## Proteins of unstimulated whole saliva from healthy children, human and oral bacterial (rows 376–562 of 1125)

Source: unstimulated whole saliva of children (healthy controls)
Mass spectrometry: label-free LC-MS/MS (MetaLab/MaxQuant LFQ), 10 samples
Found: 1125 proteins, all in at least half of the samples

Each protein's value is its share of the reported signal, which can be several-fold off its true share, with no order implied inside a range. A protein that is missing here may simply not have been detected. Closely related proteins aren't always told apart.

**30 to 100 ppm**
{"gene_or_accession": "AFM", "description": "Afamin"}
{"gene_or_accession": "ALDH1A1", "description": "Aldehyde dehydrogenase 1A1"}
{"gene_or_accession": "ALDH9A1", "description": "4-trimethylaminobutyraldehyde dehydrogenase"}
{"gene_or_accession": "ANXA4", "description": "Annexin A4"}
{"gene_or_accession": "ANXA6", "description": "Annexin A6"}
{"gene_or_accession": "CAPZB", "description": "F-actin-capping protein subunit beta"}
{"gene_or_accession": "CBR1", "description": "Carbonyl reductase [NADPH] 1"}
{"gene_or_accession": "CCT4", "description": "T-complex protein 1 subunit delta"}
{"gene_or_accession": "CCT8", "description": "T-complex protein 1 subunit theta"}
{"gene_or_accession": "CDA", "description": "Cytidine deaminase"}
{"gene_or_accession": "CKMT1A", "description": "Creatine kinase U-type, mitochondrial"}
{"gene_or_accession": "CPNE3", "description": "Copine-3"}
{"gene_or_accession": "CRABP2", "description": "Cellular retinoic acid-binding protein 2"}
{"gene_or_accession": "CRIP1", "description": "Cysteine-rich protein 1"}
{"gene_or_accession": "DBI", "description": "Acyl-CoA-binding protein"}
{"gene_or_accession": "DPP4", "description": "Dipeptidyl peptidase 4"}
{"gene_or_accession": "DSC3", "description": "Desmocollin-3"}
{"gene_or_accession": "EEF1G", "description": "Elongation factor 1-gamma"}
{"gene_or_accession": "ENDOU", "description": "Uridylate-specific endoribonuclease"}
{"gene_or_accession": "GLUL", "description": "Glutamine synthetase"}
{"gene_or_accession": "H1-4/H1-3", "description": "Histone H1.4"}
{"gene_or_accession": "HK3", "description": "Hexokinase-3"}
{"gene_or_accession": "IGHV3-15", "description": "Immunoglobulin heavy variable 3-15"}
{"gene_or_accession": "IGKV4-1", "description": "Immunoglobulin kappa variable 4-1"}
{"gene_or_accession": "KRT80", "description": "Keratin, type II cytoskeletal 80"}
{"gene_or_accession": "LMAN2", "description": "Vesicular integral-membrane protein VIP36"}
{"gene_or_accession": "MDH1", "description": "Malate dehydrogenase, cytoplasmic"}
{"gene_or_accession": "NACA", "description": "Nascent polypeptide-associated complex subunit alpha"}
{"gene_or_accession": "NAGK", "description": "N-acetyl-D-glucosamine kinase"}
{"gene_or_accession": "NIBAN2", "description": "Protein Niban 2"}
{"gene_or_accession": "OLFM4", "description": "Olfactomedin-4"}
{"gene_or_accession": "PAM", "description": "Peptidyl-glycine alpha-amidating monooxygenase"}
{"gene_or_accession": "RACK1", "description": "Small ribosomal subunit protein RACK1"}
{"gene_or_accession": "RPL6", "description": "Large ribosomal subunit protein eL6"}
{"gene_or_accession": "RPS3A", "description": "Small ribosomal subunit protein eS1"}
{"gene_or_accession": "S100A4", "description": "Protein S100-A4"}
{"gene_or_accession": "SEQF1165_00127", "description": "Major outer membrane protein P.IB"}
{"gene_or_accession": "SEQF1239_01130", "description": "Outer membrane protein P6"}
{"gene_or_accession": "SEQF1366_01459", "description": "Platelet binding protein GspB"}
{"gene_or_accession": "SEQF1367_01416", "description": "Enolase"}
{"gene_or_accession": "SEQF1388_00452", "description": "Phosphoenolpyruvate carboxykinase"}
{"gene_or_accession": "SEQF1598_00449", "description": "Flagellar filament 33 kDa core protein"}
{"gene_or_accession": "SEQF1618_01031", "description": "hypothetical protein"}
{"gene_or_accession": "SEQF1652_01796", "description": "Decaprenylphosphoryl-2-keto-beta-D-erythro-pentose reductase"}
{"gene_or_accession": "SEQF1654_00803", "description": "Pullulanase"}
{"gene_or_accession": "SEQF1698_01605", "description": "Glutaconyl-CoA decarboxylase subunit gamma"}
{"gene_or_accession": "SEQF1800_01476", "description": "Outer membrane protein 41"}
{"gene_or_accession": "SEQF1899_01322", "description": "Fructose-bisphosphate aldolase"}
{"gene_or_accession": "SEQF1907_00731", "description": "Elongation factor Tu"}
{"gene_or_accession": "SEQF1934_00080", "description": "60 kDa chaperonin"}
{"gene_or_accession": "SEQF2461_00748", "description": "hypothetical protein"}
{"gene_or_accession": "SEQF2761_01902", "description": "Ribose import binding protein RbsB"}
{"gene_or_accession": "SEQF3549_02193", "description": "Elongation factor Tu"}
{"gene_or_accession": "SLC25A5", "description": "ADP/ATP translocase 2"}
{"gene_or_accession": "SOD1", "description": "Superoxide dismutase [Cu-Zn]"}
{"gene_or_accession": "THBS1", "description": "Thrombospondin-1"}
{"gene_or_accession": "TMED10", "description": "Transmembrane emp24 domain-containing protein 10"}
{"gene_or_accession": "TUBB", "description": "Tubulin beta chain"}

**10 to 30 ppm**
{"gene_or_accession": "A1BG", "description": "Alpha-1B-glycoprotein"}
{"gene_or_accession": "ANXA5", "description": "Annexin A5"}
{"gene_or_accession": "ANXA8L1/ANXA8", "description": "Annexin A8-like protein 1"}
{"gene_or_accession": "ARF6", "description": "ADP-ribosylation factor 6"}
{"gene_or_accession": "ARG1", "description": "Arginase-1"}
{"gene_or_accession": "ARPC1A", "description": "Actin-related protein 2/3 complex subunit 1A"}
{"gene_or_accession": "ATP6V1A", "description": "V-type proton ATPase catalytic subunit A"}
{"gene_or_accession": "BLVRB", "description": "Flavin reductase (NADPH)"}
{"gene_or_accession": "CCT3", "description": "T-complex protein 1 subunit gamma"}
{"gene_or_accession": "CES2", "description": "Cocaine esterase"}
{"gene_or_accession": "CLIC3", "description": "Chloride intracellular channel protein 3"}
{"gene_or_accession": "DBNL", "description": "Drebrin-like protein"}
{"gene_or_accession": "DSTN", "description": "Destrin"}
{"gene_or_accession": "DYNLL2/DYNLL1", "description": "Dynein light chain 2, cytoplasmic"}
{"gene_or_accession": "EPPK1", "description": "Epiplakin"}
{"gene_or_accession": "FASN", "description": "Fatty acid synthase"}
{"gene_or_accession": "FUT3/FUT6/FUT5", "description": "3-galactosyl-N-acetylglucosaminide 4-alpha-L-fucosyltransferase FUT3"}
{"gene_or_accession": "GCA", "description": "Grancalcin"}
{"gene_or_accession": "GNB1", "description": "Guanine nucleotide-binding protein G(I)/G(S)/G(T) subunit beta-1"}
{"gene_or_accession": "GYS1", "description": "Glycogen [starch] synthase, muscle"}
{"gene_or_accession": "HK1", "description": "Hexokinase-1"}
{"gene_or_accession": "HNRNPA1/HNRNPA1L2", "description": "Heterogeneous nuclear ribonucleoprotein A1"}
{"gene_or_accession": "HNRNPA2B1", "description": "Heterogeneous nuclear ribonucleoproteins A2/B1"}
{"gene_or_accession": "HNRNPD", "description": "Heterogeneous nuclear ribonucleoprotein D0"}
{"gene_or_accession": "HNRNPH2", "description": "Heterogeneous nuclear ribonucleoprotein H2"}
{"gene_or_accession": "HNRNPK", "description": "Heterogeneous nuclear ribonucleoprotein K"}
{"gene_or_accession": "HRNR", "description": "Hornerin"}
{"gene_or_accession": "HSPD1", "description": "60 kDa heat shock protein, mitochondrial"}
{"gene_or_accession": "HSPE1", "description": "10 kDa heat shock protein, mitochondrial"}
{"gene_or_accession": "IDH1", "description": "Isocitrate dehydrogenase [NADP] cytoplasmic"}
{"gene_or_accession": "IGHV3-49", "description": "Immunoglobulin heavy variable 3-49"}
{"gene_or_accession": "IGLC7", "description": "Immunoglobulin lambda constant 7"}
{"gene_or_accession": "ITIH1", "description": "Inter-alpha-trypsin inhibitor heavy chain H1"}
{"gene_or_accession": "ITIH2", "description": "Inter-alpha-trypsin inhibitor heavy chain H2"}
{"gene_or_accession": "KLK11", "description": "Kallikrein-11"}
{"gene_or_accession": "KLK14", "description": "Kallikrein-14"}
{"gene_or_accession": "KLK7", "description": "Kallikrein-7"}
{"gene_or_accession": "KRT31", "description": "Keratin, type I cuticular Ha1"}
{"gene_or_accession": "KRT84", "description": "Keratin, type II cuticular Hb4"}
{"gene_or_accession": "KRT86/KRT81", "description": "Keratin, type II cuticular Hb6"}
{"gene_or_accession": "MGLL", "description": "Monoglyceride lipase"}
{"gene_or_accession": "MT-CO2", "description": "Cytochrome c oxidase subunit 2"}
{"gene_or_accession": "MUC21", "description": "Mucin-21"}
{"gene_or_accession": "MVP", "description": "Major vault protein"}
{"gene_or_accession": "MYL12A/MYL12B/MYL9", "description": "Myosin regulatory light chain 12A"}
{"gene_or_accession": "NDRG1", "description": "Protein NDRG1"}
{"gene_or_accession": "NDRG2", "description": "Protein NDRG2"}
{"gene_or_accession": "NHERF1", "description": "Na(+)/H(+) exchange regulatory cofactor NHE-RF1"}
{"gene_or_accession": "NPC2", "description": "NPC intracellular cholesterol transporter 2"}
{"gene_or_accession": "ORM2", "description": "Alpha-1-acid glycoprotein 2"}
{"gene_or_accession": "PADI2", "description": "Protein-arginine deiminase type-2"}
{"gene_or_accession": "PDIA4", "description": "Protein disulfide-isomerase A4"}
{"gene_or_accession": "PDIA6", "description": "Protein disulfide-isomerase A6"}
{"gene_or_accession": "PLA2G2A", "description": "Phospholipase A2, membrane associated"}
{"gene_or_accession": "PLBD1", "description": "Phospholipase B-like 1"}
{"gene_or_accession": "PLIN3", "description": "Perilipin-3"}
{"gene_or_accession": "PPP1CB", "description": "Serine/threonine-protein phosphatase PP1-beta catalytic subunit"}
{"gene_or_accession": "PPP2R1A", "description": "Serine/threonine-protein phosphatase 2A 65 kDa regulatory subunit A alpha isoform"}
{"gene_or_accession": "PRDX3", "description": "Thioredoxin-dependent peroxide reductase, mitochondrial"}
{"gene_or_accession": "PRDX5", "description": "Peroxiredoxin-5, mitochondrial"}
{"gene_or_accession": "PSMB1", "description": "Proteasome subunit beta type-1"}
{"gene_or_accession": "QSOX1", "description": "Sulfhydryl oxidase 1"}
{"gene_or_accession": "RAB10", "description": "Ras-related protein Rab-10"}
{"gene_or_accession": "RAB14", "description": "Ras-related protein Rab-14"}
{"gene_or_accession": "RAB2A/RAB2B", "description": "Ras-related protein Rab-2A"}
{"gene_or_accession": "RAB6A/RAB6B/RAB39A", "description": "Ras-related protein Rab-6A"}
{"gene_or_accession": "RAC1/RAC3", "description": "Ras-related C3 botulinum toxin substrate 1"}
{"gene_or_accession": "RAP1A/RAP1B/RAP1BL", "description": "Ras-related protein Rap-1A"}
{"gene_or_accession": "RETN", "description": "Resistin"}
{"gene_or_accession": "RPL10A", "description": "Large ribosomal subunit protein uL1"}
{"gene_or_accession": "RPL18", "description": "Large ribosomal subunit protein eL18"}
{"gene_or_accession": "RPL22", "description": "Large ribosomal subunit protein eL22"}
{"gene_or_accession": "RPL4", "description": "Large ribosomal subunit protein uL4"}
{"gene_or_accession": "RPLP0/RPLP0P6", "description": "Large ribosomal subunit protein uL10"}
{"gene_or_accession": "RPN1", "description": "Dolichyl-diphosphooligosaccharide--protein glycosyltransferase subunit 1"}
{"gene_or_accession": "RPS11", "description": "Small ribosomal subunit protein uS17"}
{"gene_or_accession": "RPS16", "description": "Small ribosomal subunit protein uS9"}
{"gene_or_accession": "RPS2", "description": "Small ribosomal subunit protein uS5"}
{"gene_or_accession": "RPS24", "description": "Small ribosomal subunit protein eS24"}
{"gene_or_accession": "RPS3", "description": "Small ribosomal subunit protein uS3"}
{"gene_or_accession": "RPS5", "description": "Small ribosomal subunit protein uS7"}
{"gene_or_accession": "RTN3", "description": "Reticulon-3"}
{"gene_or_accession": "S100A16", "description": "Protein S100-A16"}
{"gene_or_accession": "SEQF1065_01346", "description": "Elongation factor Tu"}
{"gene_or_accession": "SEQF1142_01188", "description": "Outer membrane protein 41"}
{"gene_or_accession": "SEQF1388_01113", "description": "D-allose-binding periplasmic protein"}
{"gene_or_accession": "SEQF1388_01906", "description": "Ribosome hibernation promotion factor"}
{"gene_or_accession": "SEQF1685_01501", "description": "S-layer protein SlpA"}
{"gene_or_accession": "SEQF1907_00536", "description": "Outer membrane protein 40"}
{"gene_or_accession": "SEQF1989_00438", "description": "hypothetical protein"}
{"gene_or_accession": "SEQF2031_01850", "description": "Enolase"}
{"gene_or_accession": "SEQF2142_01666", "description": "Outer membrane protein class 4"}
{"gene_or_accession": "SEQF2142_02006", "description": "30S ribosomal protein S4"}
{"gene_or_accession": "SEQF2243_00948", "description": "30S ribosomal protein S4"}
{"gene_or_accession": "SEQF2364_00439", "description": "Propionyl-CoA carboxylase beta chain"}
{"gene_or_accession": "SEQF2412_01423", "description": "LexA repressor"}
{"gene_or_accession": "SEQF2555_01871", "description": "Outer membrane porin F"}
{"gene_or_accession": "SEQF2555_02146", "description": "Elongation factor Tu"}
{"gene_or_accession": "SEQF2564_01566", "description": "Elongation factor Tu"}
{"gene_or_accession": "SEQF2618_02112", "description": "50S ribosomal protein L2"}
{"gene_or_accession": "SEQF2686_01906", "description": "Alkyl hydroperoxide reductase subunit C"}
{"gene_or_accession": "SEQF2811_00674", "description": "hypothetical protein"}
{"gene_or_accession": "SEQF2811_00788", "description": "DNA-binding protein HU 1"}
{"gene_or_accession": "SEQF2904_02153", "description": "Glyceraldehyde-3-phosphate dehydrogenase"}
{"gene_or_accession": "SEQF2920_00978", "description": "Fructose-bisphosphate aldolase"}
{"gene_or_accession": "SEQF2920_01227", "description": "Elongation factor Tu"}
{"gene_or_accession": "SEQF2983_00076", "description": "Outer membrane protein P5"}
{"gene_or_accession": "SEQF3022_00752", "description": "Outer membrane protein P5"}
{"gene_or_accession": "SEQF3025_01969", "description": "D-galactose-binding periplasmic protein"}
{"gene_or_accession": "SEQF3057_01071", "description": "hypothetical protein"}
{"gene_or_accession": "SEQF3059_02406", "description": "Elongation factor Tu"}
{"gene_or_accession": "SEQF3063_01864", "description": "TonB-dependent receptor SusC"}
{"gene_or_accession": "SEQF3096_00151", "description": "Fimbrial subunit type 1"}
{"gene_or_accession": "SEQF3178_00637", "description": "hypothetical protein"}
{"gene_or_accession": "SEQF3178_02164", "description": "Phosphoglycerate kinase"}
{"gene_or_accession": "SEQF3601_00257", "description": "hypothetical protein"}
{"gene_or_accession": "SERPINB2", "description": "Plasminogen activator inhibitor 2"}
{"gene_or_accession": "SFRP1", "description": "Secreted frizzled-related protein 1"}
{"gene_or_accession": "SH3BGRL", "description": "Adapter SH3BGRL"}
{"gene_or_accession": "SLC25A3", "description": "Solute carrier family 25 member 3"}
{"gene_or_accession": "SQOR", "description": "Sulfide:quinone oxidoreductase, mitochondrial"}
{"gene_or_accession": "ST13P4/ST13/ST13P5", "description": "Putative protein FAM10A4"}
{"gene_or_accession": "TECR", "description": "Very-long-chain enoyl-CoA reductase"}
{"gene_or_accession": "TMPRSS11E", "description": "Transmembrane protease serine 11E"}
{"gene_or_accession": "TPM4", "description": "Tropomyosin alpha-4 chain"}
{"gene_or_accession": "TUBA1C", "description": "Tubulin alpha-1C chain"}
{"gene_or_accession": "TUBB6", "description": "Tubulin beta-6 chain"}
{"gene_or_accession": "VTN", "description": "Vitronectin"}
{"gene_or_accession": "YWHAH", "description": "14-3-3 protein eta"}